**Plasma proteins in aged female mice with diet- and angiotensin II-induced HFpEF versus sham controls**

Aged female C57BL/6J mice were given a high-fat diet and angiotensin II from an implanted mini-pump to model obesity-related heart failure with preserved ejection fraction (HFpEF), and then received vehicle. Their plasma was compared with that of sham-operated mice of the same age kept on chow. Angiotensin II raises blood pressure and promotes cardiac hypertrophy and fibrosis, and the high-fat diet brings on obesity and insulin resistance.

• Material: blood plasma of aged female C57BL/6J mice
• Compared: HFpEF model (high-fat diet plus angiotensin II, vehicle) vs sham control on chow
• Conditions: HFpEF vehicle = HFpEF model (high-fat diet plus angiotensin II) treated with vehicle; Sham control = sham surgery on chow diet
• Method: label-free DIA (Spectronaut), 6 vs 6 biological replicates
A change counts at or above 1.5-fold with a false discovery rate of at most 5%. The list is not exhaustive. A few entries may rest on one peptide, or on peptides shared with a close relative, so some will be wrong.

Of 1122 proteins compared, 21 were higher and 11 lower in “HFpEF vehicle” than in “Sham control”.

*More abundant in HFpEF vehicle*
Orm2: 8.3x, 6/6 agree; C8a: 7.9x, 6/6 agree; C8b: 6.9x, 6/6 agree; C8g: 4.8x, 6/6 agree; Ig heavy chain V-III region A4 (P01796): 4.5x, 6/6 agree; Cul1: 3.6x, 5/5 agree; Cgref1: 2.8x, 6/6 agree; Spp1: 2.1x, 6/6 agree; Rars1: 2x, 6/6 agree; Capn1: 2x, 6/6 agree; Gda: 2x, 6/6 agree; Dars1: 1.8x, 6/6 agree; Capns1: 1.8x, 6/6 agree; Vcl: 1.7x, 6/6 agree.

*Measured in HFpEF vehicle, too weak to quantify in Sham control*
Ces3a: 6/6 replicates; Sptb: 5/6 replicates; Ptma: 5/6 replicates; Pfas: 5/6 replicates; Leap2: 5/6 replicates; Xpo7: 5/6 replicates; H2ac4/H2ac6/H2ac7/…: 6/6 replicates.

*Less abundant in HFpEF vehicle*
Hamp2: 7.4x, 4/4 agree; Man2b1: 3.5x, 6/6 agree; Sec24c: 3.3x, 6/6 agree; Dsg2: 2.5x, 6/6 agree; Icam2: 2.3x, 6/6 agree; Igfbp3: 1.8x, 6/6 agree; Smpd1: 1.7x, 6/6 agree; Cpq: 1.7x, 6/6 agree; Ptprg: 1.7x, 6/6 agree; Olfm1: 1.5x, 6/6 agree.

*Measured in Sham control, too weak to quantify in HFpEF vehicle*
Vnn3: 6/6 replicates.

The HFpEF model plasma has more of the terminal complement component C8 (alpha, beta and gamma chains), the acute-phase protein alpha-1-acid glycoprotein 2 and osteopontin, which fits systemic inflammation. Hepcidin-2 is lower. Several intracellular proteins (calpain subunits, tRNA synthetases, cullin-1) and erythrocyte spectrin are also higher, which may reflect cell leakage or hemolysis rather than secretion, and because diet, angiotensin II and surgery differ all at once, their separate effects cannot be told apart.